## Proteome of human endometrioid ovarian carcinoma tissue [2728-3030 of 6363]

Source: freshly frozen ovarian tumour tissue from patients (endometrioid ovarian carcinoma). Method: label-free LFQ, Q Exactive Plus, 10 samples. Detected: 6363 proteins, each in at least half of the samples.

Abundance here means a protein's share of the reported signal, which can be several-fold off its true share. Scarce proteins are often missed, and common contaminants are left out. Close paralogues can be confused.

rank	gene name	amount (ppm)
2728	THOC3	26
2729	POLDIP3	26
2730	PTCD3	26
2731	SCAMP1	26
2732	TRIR	26
2733	MRPL4	26
2734	IGHV3-74/IGHV3-66/IGHV3-53	26
2735	COMMD9	26
2736	WBP11	26
2737	JPT1	26
2738	MKRN2	26
2739	DUSP3	25
2740	SEC62	25
2741	DCAF8	25
2742	PRKAB1	25
2743	GOLPH3L	25
2744	NFKB2	25
2745	CTH	25
2746	FAM169A	25
2747	DAP3	25
2748	IK	25
2749	APIP	25
2750	IFT25	25
2751	PFDN1	25
2752	RAB4A	25
2753	UFSP2	25
2754	IFIT3	25
2755	MROH1	25
2756	TBCD	25
2757	TIMM50	25
2758	TM9SF1	25
2759	EPN1	25
2760	TNFAIP2	25
2761	PTPN12	25
2762	IKBIP	25
2763	TOMM34	25
2764	CGN	25
2765	NUP50	25
2766	CERS2	25
2767	CBFB	25
2768	HDGFL3	25
2769	TRAM1	25
2770	BID	25
2771	TRIP10	25
2772	EXOC7	25
2773	NCAM1	25
2774	TJP3	25
2775	LAMB3	25
2776	RRP1B	24
2777	CELF1	24
2778	CHMP3	24
2779	ARHGEF7	24
2780	PTGIS	24
2781	ADRM1	24
2782	AKT2	24
2783	CAMP	24
2784	EIF2B4	24
2785	PGM2L1	24
2786	HECTD3	24
2787	ACTBL2	24
2788	SDF2L1	24
2789	PDHX	24
2790	LEMD3	24
2791	MXRA7	24
2792	CDKN2AIP	24
2793	KATNA1	24
2794	SLC44A1	24
2795	COA3	24
2796	DNAAF5	24
2797	DNAJC5	24
2798	PTPRF	24
2799	PUS7	24
2800	PPP6C	24
2801	BCCIP	24
2802	IRF5	24
2803	NDUFB6	24
2804	BCS1L	24
2805	CPSF3	24
2806	NRBP1	24
2807	GRSF1	24
2808	TIGAR	24
2809	HDHD2	24
2810	HMGN5	24
2811	VPS11	24
2812	NDUFAB1	24
2813	MRPL37	24
2814	PLEKHO2	24
2815	BDH1	24
2816	TMEM63A	24
2817	SDR39U1	24
2818	KCTD14	24
2819	LAMA1	24
2820	SQSTM1	24
2821	NAT1	24
2822	RETSAT	24
2823	CDK5	24
2824	CPSF2	24
2825	LARP7	24
2826	RPF2	23
2827	UBE4B	23
2828	CASP1	23
2829	GLS	23
2830	TBRG4	23
2831	MIPEP	23
2832	IFIT1	23
2833	IGHV3-43D/IGHV3-9	23
2834	DNAJA3	23
2835	WDR91	23
2836	RIDA	23
2837	CEBPZ	23
2838	COG5	23
2839	PUM1	23
2840	MICOS13	23
2841	STX18	23
2842	ARL8A	23
2843	DNAJC2	23
2844	CDS2	23
2845	COQ9	23
2846	DENR	23
2847	UBE2L6	23
2848	SUOX	23
2849	VAV2	23
2850	MRPS34	23
2851	GLA	23
2852	DDX60	23
2853	SEL1L	23
2854	LAS1L	23
2855	ABCF2	23
2856	PLGRKT	23
2857	ACAD8	23
2858	HTT	23
2859	SYNPO2	23
2860	NCKAP1L	23
2861	ARFIP2	23
2862	STAM	23
2863	PLBD1	23
2864	MRPL19	23
2865	SOAT1	23
2866	GTPBP1	23
2867	EPS8L1	23
2868	DPF2	23
2869	PDCD5	23
2870	CDK2	23
2871	NENF	23
2872	HBS1L	23
2873	MAPRE2	23
2874	PDZD8	23
2875	CPSF7	23
2876	DDX24	23
2877	RBX1	23
2878	ALPL	23
2879	UGGT2	23
2880	SEPHS2	23
2881	TIA1	22
2882	WARS2	22
2883	CLMN	22
2884	NBN	22
2885	BPHL	22
2886	WASL	22
2887	NCF1/NCF1B/NCF1C	22
2888	APOC2	22
2889	ERGIC2	22
2890	CDK11B	22
2891	DNASE2	22
2892	FDX1	22
2893	VPS4A	22
2894	VPS18	22
2895	NDUFAF2	22
2896	HPCAL1/HPCA	22
2897	CNPY4	22
2898	CASP3	22
2899	CHAMP1	22
2900	PLBD2	22
2901	LLGL2	22
2902	USP24	22
2903	JAGN1	22
2904	NECAP2	22
2905	SSH3	22
2906	FERMT1	22
2907	NMD3	22
2908	TRAPPC3	22
2909	SVIL	22
2910	PDLIM4	22
2911	MTA1	22
2912	CDC73	22
2913	ALDH1L1	22
2914	MTR	22
2915	TMEM167A	22
2916	NELFB	22
2917	SLC30A1	22
2918	SLC16A3	22
2919	NADSYN1	22
2920	KYNU	22
2921	TBC1D9B	22
2922	CREB1/CREM	22
2923	PIN1	22
2924	TCEAL3/TCEAL6	22
2925	FHIT	22
2926	ST14	22
2927	NOS1AP	22
2928	FKBP7	22
2929	TRIP11	22
2930	GHITM	22
2931	DCTD	21
2932	NIFK	21
2933	FN3K	21
2934	ZC3H4	21
2935	PAPSS2	21
2936	PI4KA	21
2937	IFI35	21
2938	ATG3	21
2939	PPP1R2/PPP1R2B	21
2940	APOM	21
2941	UBA7	21
2942	GCSH	21
2943	TUBB4A	21
2944	ASPN	21
2945	ABHD12	21
2946	CD5L	21
2947	NFS1	21
2948	SORL1	21
2949	FDFT1	21
2950	GIGYF2	21
2951	PRKCA	21
2952	LIPA	21
2953	NDUFB5	21
2954	BIRC6	21
2955	NUP35	21
2956	FCGRT	21
2957	ERG28	21
2958	ALPP	21
2959	KRAS	21
2960	CETN2	21
2961	TCF25	21
2962	SBNO1	21
2963	LIMK2	21
2964	CERT1	21
2965	BAG5	21
2966	MRPS7	21
2967	OXA1L	21
2968	ERLEC1	21
2969	MRPS35	21
2970	BAIAP2	21
2971	EIF2B5	21
2972	ENSA	21
2973	WDR3	21
2974	SELENOF	21
2975	FCER1G	21
2976	ABCF3	21
2977	GPC6	21
2978	NRP1	21
2979	PPIF	21
2980	CTR9	21
2981	SUPV3L1	21
2982	SEC11C	21
2983	COG1	21
2984	MYO1E	21
2985	GTF2F1	20
2986	POLR2E	20
2987	MPDU1	20
2988	KPNA1	20
2989	SUPT6H	20
2990	MMP9	20
2991	MFGE8	20
2992	BIN1	20
2993	VPS33B	20
2994	ANKRD17	20
2995	POGZ	20
2996	WEE1	20
2997	TAX1BP3	20
2998	PCID2	20
2999	WDR43	20
3000	TBXAS1	20
3001	SNX4	20
3002	SLC27A1	20
3003	HSPB6	20
3004	AKAP9	20
3005	CAPN6	20
3006	YTHDF2	20
3007	ACOT7	20
3008	RP2	20
3009	TBCE	20
3010	HIP1R	20
3011	ARRB1	20
3012	NOL9	20
3013	ELMOD2	20
3014	TARS2	20
3015	CPM	20
3016	PPP4R1	20
3017	CST1	20
3018	MRPL46	20
3019	CYGB	20
3020	BUD31	20
3021	GOLPH3	20
3022	DRG2	20
3023	LY6G6C	20
3024	TUBGCP2	20
3025	PTGR2	20
3026	QKI	20
3027	MRPS25	20
3028	LAMA3	20
3029	MGMT	20
3030	MSI2	20